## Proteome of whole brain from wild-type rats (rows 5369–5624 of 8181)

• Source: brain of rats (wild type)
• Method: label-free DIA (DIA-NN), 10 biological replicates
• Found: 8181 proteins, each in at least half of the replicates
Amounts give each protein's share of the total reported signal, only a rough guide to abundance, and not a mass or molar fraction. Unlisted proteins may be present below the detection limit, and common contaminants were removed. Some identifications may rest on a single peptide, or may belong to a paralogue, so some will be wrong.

Rank	Gene	Name	Abundance (ppm)	Detected in
5369	Crot	Peroxisomal carnitine O-octanoyltransferase	7.8	10/10
5370	LOC103691092		7.8	9/10
5371	Noct	Nocturnin	7.8	10/10
5372	Etnk1	ethanolamine kinase	7.8	10/10
5373	Stx17	Syntaxin-17	7.8	10/10
5374	Acsl5	Long-chain-fatty-acid--CoA ligase 5	7.8	10/10
5375	Kptn	Kaptin (Actin binding protein) (Predicted), isoform CRA_a	7.8	10/10
5376	Psmg3	Proteasome assembly chaperone 3	7.8	10/10
5377	Ubac2	Ubiquitin-associated domain-containing protein 2	7.7	10/10
5378	Fxyd6		7.7	10/10
5379	Gfra1	GDNF family receptor alpha-1	7.7	10/10
5380	Rnf170		7.7	10/10
5381	Kank4	KN motif and ankyrin repeat domains 4	7.7	10/10
5382	Lipa	Lysosomal acid lipase/cholesteryl ester hydrolase	7.7	10/10
5383	Gpkow	G-patch domain and KOW motifs-containing protein	7.7	10/10
5384	Adcy8	Adenylate cyclase type 8	7.7	10/10
5385	Mrpl28	Large ribosomal subunit protein bL28m	7.7	10/10
5386	Lrrtm2	Leucine-rich repeat transmembrane neuronal protein 2	7.7	10/10
5387	Pcdhga2		7.7	10/10
5388	Fars2	Phenylalanine--tRNA ligase, mitochondrial	7.7	10/10
5389	Dhps	Deoxyhypusine synthase	7.7	10/10
5390	Bag4		7.7	10/10
5391	Car10	Carbonic anhydrase-related protein 10	7.7	10/10
5392	F1M265		7.7	10/10
5393	Rbm22	Pre-mRNA-splicing factor RBM22	7.7	10/10
5394	Adgrf5	Adhesion G protein-coupled receptor F5	7.7	8/10
5395	Usp33	Ubiquitin carboxyl-terminal hydrolase	7.7	10/10
5396	Unc45a	Protein unc-45 homolog A	7.7	10/10
5397	Dpf3	Double PHD fingers 3	7.7	10/10
5398	Vrk1	Serine/threonine-protein kinase VRK1	7.7	10/10
5399	Dhodh	Dihydroorotate dehydrogenase (quinone), mitochondrial	7.7	10/10
5400	Camkmt	Calmodulin-lysine N-methyltransferase	7.7	10/10
5401	Ercc4	DNA repair endonuclease XPF	7.7	10/10
5402	Lrfn4	Leucine-rich repeat and fibronectin type-III domain-containing protein 4	7.7	10/10
5403	Abcc1	Multidrug resistance-associated protein 1	7.7	10/10
5404	Ap4e1	AP-4 complex subunit epsilon	7.7	10/10
5405	Epb41l4b	Erythrocyte membrane protein band 4.1 like 4B	7.7	10/10
5406	Dpy19l1	Protein C-mannosyl-transferase DPY19L1	7.7	10/10
5407	Clcn2	Chloride channel protein 2	7.6	10/10
5408	Rbck1	RanBP-type and C3HC4-type zinc finger-containing protein 1	7.6	10/10
5409	Oxnad1	Oxidoreductase NAD-binding domain-containing protein 1	7.6	10/10
5410	Jph4	Junctophilin-4	7.6	10/10
5411	Txnrd3	thioredoxin-disulfide reductase (NADPH)	7.6	10/10
5412	Tdrp	Testis development-related protein	7.6	10/10
5413	Sqle	Squalene monooxygenase	7.6	10/10
5414	Mrps12	Small ribosomal subunit protein uS12m	7.6	10/10
5415	RragB	Ras-related GTP-binding protein B	7.6	10/10
5416	Amz2	Archaemetzincin-2	7.6	10/10
5417	Irgm	Immunity-related GTPase family M protein	7.6	10/10
5418	Ddo	D-aspartate oxidase	7.6	10/10
5419	Gusb	Beta-glucuronidase	7.6	10/10
5420	Cdk13	Cyclin-dependent kinase 13	7.6	10/10
5421	Fam8a1	Family with sequence similarity 8, member A1	7.5	10/10
5422	Sbf2	LOC691036 protein	7.5	10/10
5423	Syt13	Synaptotagmin-13	7.5	10/10
5424	Lrrtm3	Leucine-rich repeat transmembrane neuronal protein 3	7.5	10/10
5425	Rps6ka3	Ribosomal protein S6 kinase	7.5	10/10
5426	Chm	Rab proteins geranylgeranyltransferase component A 1	7.5	10/10
5427	Nr3c1	Glucocorticoid receptor	7.5	10/10
5428	Actl6a	Actin-like protein 6A	7.5	10/10
5429	Armc6	Armadillo repeat containing 6	7.5	10/10
5430	Mrpl48	Mitochondrial ribosomal protein L48	7.5	10/10
5431	Brca2	Breast cancer type 2 susceptibility protein homolog	7.5	10/10
5432	AABR07021955.1	Delta(14)-sterol reductase LBR	7.5	8/10
5433	Coa4		7.5	10/10
5434	Abcg2	Broad substrate specificity ATP-binding cassette transporter ABCG2	7.5	10/10
5435	Prkrip1	PRKR interacting protein 1	7.5	10/10
5436	Smim15	Small integral membrane protein 15	7.5	10/10
5437	Drp2	Dystrophin-related protein 2	7.5	10/10
5438	Uqcc6	Ubiquinol-cytochrome c reductase complex assembly factor 6	7.5	10/10
5439	Ehhadh	Peroxisomal bifunctional enzyme	7.5	10/10
5440	Mrpl42	Large ribosomal subunit protein mL42	7.5	10/10
5441	Ubxn2b	UBX domain-containing protein 2B	7.5	10/10
5442	Ppp1r14b	Protein phosphatase 1 regulatory subunit 14B	7.5	10/10
5443	Cpsf4	Cleavage and polyadenylation specificity factor subunit 4	7.5	10/10
5444	Ptk7		7.5	10/10
5445	Pde4dip	Myomegalin	7.5	10/10
5446	Brd2	Bromodomain-containing protein 2	7.5	10/10
5447	R3hdm2	R3H domain containing 2	7.5	10/10
5448	Anks1a	Ankyrin repeat and SAM domain-containing protein 1A	7.5	10/10
5449	Csmd1	CUB and Sushi multiple domains 1	7.5	10/10
5450	Dzip3	RING-type E3 ubiquitin transferase	7.4	10/10
5451	Sc5d	Lathosterol oxidase	7.4	10/10
5452	Ppfibp1	PPFIA binding protein 1	7.4	10/10
5453	Lmf2	Lipase maturation factor 2	7.4	10/10
5454	Vdac3	Non-selective voltage-gated ion channel VDAC3	7.4	10/10
5455	Spryd7	SPRY domain-containing protein 7	7.4	10/10
5456	Cdk19	cyclin-dependent kinase	7.4	10/10
5457	Ssu72	RNA polymerase II subunit A C-terminal domain phosphatase SSU72	7.4	10/10
5458	Adarb1	Adenosine deaminase, RNA-specific, B1	7.4	10/10
5459	Ranbp9	RAN binding protein 9	7.4	10/10
5460	Faim	Fas apoptotic inhibitory molecule 1	7.4	10/10
5461	Ptpn13	Tyrosine-protein phosphatase non-receptor type 13	7.4	10/10
5462	Fuom	Fucose mutarotase	7.4	10/10
5463	Ptdss1	Phosphatidylserine synthase 1	7.4	10/10
5464	Cep131	Centrosomal protein 131	7.4	10/10
5465	Cnot4	CCR4-NOT transcription complex subunit 4	7.4	10/10
5466	Emilin2	EMILIN-2	7.4	10/10
5467	Prelid3a	PRELI domain containing 3A	7.4	10/10
5468	Sh3bp1	SH3 domain-binding protein 1	7.4	10/10
5469	Eif4e2	Eukaryotic translation initiation factor 4E type 2	7.4	10/10
5470	Rnd2	Rho family GTPase 2	7.4	10/10
5471	Lgals3	Galectin-3	7.4	10/10
5472	Chdh	Choline dehydrogenase, mitochondrial	7.4	10/10
5473	Cox15	Cytochrome c oxidase assembly homolog COX15	7.4	10/10
5474	Tia1	Cytotoxic granule associated RNA binding protein TIA1	7.4	10/10
5475	Minpp1	Multiple inositol polyphosphate phosphatase 1	7.3	10/10
5476	Pja1		7.3	10/10
5477	Zfand6	AN1-type zinc finger protein 6	7.3	10/10
5478	Dock11	Dedicator of cytokinesis 11	7.3	10/10
5479	Mmrn2	Multimerin-2	7.3	10/10
5480	Sigmar1	Sigma non-opioid intracellular receptor 1	7.3	10/10
5481	Olr299		7.3	5/10
5482	Mtfmt	Methionyl-tRNA formyltransferase, mitochondrial	7.3	10/10
5483	Elac1	Zinc phosphodiesterase ELAC protein 1	7.3	10/10
5484	Pcsk1	Neuroendocrine convertase 1	7.3	10/10
5485	Enc1	Ectodermal-neural cortex 1	7.3	10/10
5486	Tmem222	Tmem222 protein	7.3	10/10
5487	Ptbp3	Polypyrimidine tract-binding protein 3	7.3	10/10
5488	Ctr9	RNA polymerase-associated protein CTR9 homolog	7.3	10/10
5489	Ankrd17	Ankyrin repeat domain-containing protein 17	7.3	10/10
5490	Gstt1	Glutathione S-transferase theta-1	7.3	10/10
5491	Mrpl19	Large ribosomal subunit protein bL19m	7.3	10/10
5492	Tor1a	Torsin-1A	7.3	10/10
5493	Xpr1	Solute carrier family 53 member 1	7.3	10/10
5494	Bloc1s4	Biogenesis of lysosomal organelles complex 1 subunit 4	7.2	10/10
5495	Alkbh6	Probable RNA/DNA demethylase ALKBH6	7.2	10/10
5496	Rrm2b	ribonucleoside-diphosphate reductase	7.2	10/10
5497	Myorg	Myogenesis-regulating glycosidase	7.2	9/10
5498	Mospd2	Motile sperm domain-containing protein 2	7.2	10/10
5499	Znf148	Zinc finger protein 148	7.2	10/10
5500	Snx16	Sorting nexin-16	7.2	10/10
5501	Bok	Bcl-2-related ovarian killer protein	7.2	10/10
5502	Dlc1	Rho GTPase-activating protein 7	7.2	9/10
5503	M0R970		7.2	10/10
5504	Plekhm2	Pleckstrin homology domain-containing family M member 2	7.2	10/10
5505	Heca	Hdc homolog, cell cycle regulator	7.2	10/10
5506	Ttbk1		7.2	10/10
5507	C8h3orf18	Similar to human chromosome 3 open reading frame 18	7.2	10/10
5508	Fbxo22	F-box protein 22	7.2	10/10
5509	Med9		7.2	10/10
5510	Nyap1	Neuronal tyrosine-phosphorylated phosphoinositide-3-kinase adaptor 1	7.2	10/10
5511	Nicn1	Nicolin 1, tubulin polyglutamylase complex subunit	7.2	10/10
5512	Klhl36	Kelch-like protein 36	7.2	10/10
5513	Neu1	Sialidase-1	7.2	10/10
5514	Tcaf1	TRPM8 channel-associated factor 1	7.2	10/10
5515	F13a1	Coagulation factor XIII A chain	7.2	10/10
5516	Cyp2s1	Cytochrome P450	7.2	10/10
5517	Nudt16l1	Tudor-interacting repair regulator protein	7.1	10/10
5518	Nop16	Nucleolar protein 16	7.1	10/10
5519	Arhgef10l	Rho guanine nucleotide exchange factor 10-like protein	7.1	10/10
5520	Dnajc2	DnaJ homolog subfamily C member 2	7.1	10/10
5521	Rasip1	Ras-interacting protein 1	7.1	10/10
5522	Smim8	Small integral membrane protein 8	7.1	10/10
5523	Lgi4	Leucine-rich repeat LGI family, member 4	7.1	10/10
5524	Plekhf1	Pleckstrin homology domain-containing family F member 1	7.1	10/10
5525	Zbtb20		7.1	10/10
5526	Pja1	RING-type E3 ubiquitin transferase	7.1	10/10
5527	Nprl3	GATOR complex protein NPRL3	7.1	10/10
5528	Optn	Optineurin	7.1	10/10
5529	Slc9a7	Sodium/hydrogen exchanger	7.1	10/10
5530	Elp6	Elongator complex protein 6	7.1	10/10
5531	Arl6ip4	ADP-ribosylation factor-like protein 6-interacting protein 4	7.1	10/10
5532	Ndor1	NADPH-dependent diflavin oxidoreductase 1	7.1	10/10
5533	G6pc3	Glucose-6-phosphatase 3	7.1	10/10
5534	Atpaf2	ATP synthase mitochondrial F1 complex assembly factor 2	7.1	10/10
5535	Tmf1	TATA element modulatory factor 1	7.1	10/10
5536	Sec23b	Protein transport protein SEC23	7.1	10/10
5537	Emc6	ER membrane protein complex subunit 6	7.1	10/10
5538	Mtss1	MTSS I-BAR domain containing 1	7.1	10/10
5539	Ldah	Lipid droplet-associated hydrolase	7	10/10
5540	Tmlhe	Trimethyllysine dioxygenase, mitochondrial	7	10/10
5541	Slu7	Pre-mRNA-splicing factor SLU7	7	10/10
5542	Mrps2	Mitochondrial ribosomal protein S2	7	10/10
5543	LOC103694210		7	10/10
5544	Prp4k	Serine/threonine-protein kinase PRP4 homolog	7	10/10
5545	Rpap1	RNA polymerase II-associated protein 1	7	10/10
5546	Rngtt	mRNA-capping enzyme	7	10/10
5547	Sbno1	Protein strawberry notch homolog 1	7	10/10
5548	Nufip2	Nuclear FMR1 interacting protein 2	7	10/10
5549	Rab34	Ras-related protein Rab-34	7	10/10
5550	Supt6h	Transcription elongation factor SPT6	7	10/10
5551	Rit2	GTP-binding protein Rit2	7	10/10
5552	R3hcc1	R3H domain and coiled-coil containing 1	7	10/10
5553	Ly6e		7	10/10
5554	Phf2	GRC5	7	10/10
5555	Creg1	Cellular repressor of E1A-stimulated genes 1	7	10/10
5556	Gtpbp4	GTP-binding protein 4	7	10/10
5557	Csrp2	Cysteine and glycine-rich protein 2	7	10/10
5558	LOC108352322	Ferritin heavy chain-like	7	5/10
5559	Mrpl21	Large ribosomal subunit protein bL21m	7	10/10
5560	Wasf2		7	10/10
5561	Vstm2a	V-set and transmembrane domain containing 2A	6.9	10/10
5562	Ssh2	protein-serine/threonine phosphatase	6.9	10/10
5563	Specc1l	Cytospin-A	6.9	10/10
5564	Acad11	Acyl-CoA dehydrogenase family member 11	6.9	10/10
5565	Mettl3	mRNA m(6)A methyltransferase	6.9	10/10
5566	Igdcc4	Immunoglobulin superfamily DCC subclass member 4	6.9	10/10
5567	Lrrtm4	Leucine-rich repeat transmembrane neuronal protein 4	6.9	10/10
5568	Nlrc3	NLR family, CARD domain containing 3	6.9	10/10
5569	Lpin1	phosphatidate phosphatase	6.9	10/10
5570	A0A0G2K7H3		6.9	9/10
5571	Atg101	Autophagy-related protein 101	6.9	10/10
5572	Arnt	Aryl hydrocarbon receptor nuclear translocator	6.9	10/10
5573	Nfyc	Nuclear transcription factor Y subunit gamma	6.9	10/10
5574	Tgfa	Protransforming growth factor alpha	6.9	10/10
5575	Nsun2	tRNA (cytosine(34)-C(5))-methyltransferase	6.9	10/10
5576	Slc25a44	Solute carrier family 25, member 44	6.9	10/10
5577	Rmdn2	Regulator of microtubule dynamics protein 2	6.9	10/10
5578	Atg12	Ubiquitin-like protein ATG12	6.9	10/10
5579	Znf365	Protein ZNF365	6.9	10/10
5580	Slc43a2	Large neutral amino acids transporter small subunit 4	6.9	10/10
5581	Slc8a3	Sodium/calcium exchanger 3	6.9	10/10
5582	Nexn	Nexilin	6.8	10/10
5583	Brd4	Bromodomain containing 4	6.8	10/10
5584	Cert1	Ceramide transfer protein	6.8	10/10
5585	Bysl	Bystin	6.8	10/10
5586	Kiaa0319l	KIAA0319 like	6.8	10/10
5587	Aqp2	Aquaporin-2	6.8	10/10
5588	Polr1b	DNA-directed RNA polymerase I subunit RPA2	6.8	10/10
5589	Fn1	Fibronectin	6.8	10/10
5590	Nxph3	Neurexophilin-3	6.8	9/10
5591	Fbxo42		6.8	10/10
5592	Ddn	Dendrin	6.8	10/10
5593	Ttll1	Polyglutamylase complex subunit TTLL1	6.8	10/10
5594	Dcp1a	5'-(N(7)-methylguanosine 5'-triphospho)-[mRNA] hydrolase	6.8	10/10
5595	Wdfy2	WD repeat and FYVE domain containing 2	6.8	10/10
5596	Stk32a	Serine/threonine-protein kinase 32A	6.8	10/10
5597	Smpd2	Sphingomyelin phosphodiesterase 2	6.8	10/10
5598	Vps26c	Vacuolar protein sorting-associated protein 26C	6.8	10/10
5599	Gkap1	G kinase-anchoring protein 1	6.8	10/10
5600	Lrrc49	Leucine-rich repeat-containing protein 49	6.8	10/10
5601	Eif4ebp1	Eukaryotic translation initiation factor 4E-binding protein 1	6.8	10/10
5602	Amdhd2	N-acetylglucosamine-6-phosphate deacetylase	6.8	10/10
5603	Tcf20	Transcription factor 20	6.8	10/10
5604	Gab2	GRB2-associated-binding protein 2	6.7	10/10
5605	Cnot10	CCR4-NOT transcription complex subunit 10	6.7	10/10
5606	Azi2	5-azacytidine-induced protein 2	6.7	10/10
5607	Irf2bp1	Interferon regulatory factor 2 binding protein 1	6.7	10/10
5608	Npy	Pro-neuropeptide Y	6.7	9/10
5609	Plxdc1	Plexin domain containing 1	6.7	10/10
5610	Pik3cb	Phosphatidylinositol 4,5-bisphosphate 3-kinase catalytic subunit beta isoform	6.7	10/10
5611	Islr2	Immunoglobulin superfamily containing leucine-rich repeat protein 2	6.7	10/10
5612	Eml6	EMAP like 6	6.7	10/10
5613	Lbr	Delta(14)-sterol reductase LBR	6.7	9/10
5614	Map3k7	Mitogen-activated protein kinase kinase kinase 7	6.7	10/10
5615	Kcnc2	Voltage-gated potassium channel KCNC2	6.7	10/10
5616	Nasp	Nuclear autoantigenic sperm protein	6.7	10/10
5617	Tnks	Poly [ADP-ribose] polymerase	6.7	10/10
5618	Tsc22d4	TSC22 domain family protein 4	6.7	10/10
5619	Lrrfip1	Leucine-rich repeat flightless-interacting protein 1	6.7	10/10
5620	Spg21	Maspardin	6.7	10/10
5621	Pcyt1b	Choline-phosphate cytidylyltransferase B	6.7	10/10
5622	L3hypdh		6.7	10/10
5623	Polr2e	DNA-directed RNA polymerases I, II, and III subunit RPABC1	6.7	10/10
5624	Psmb8	Proteasome subunit beta type-8	6.7	10/10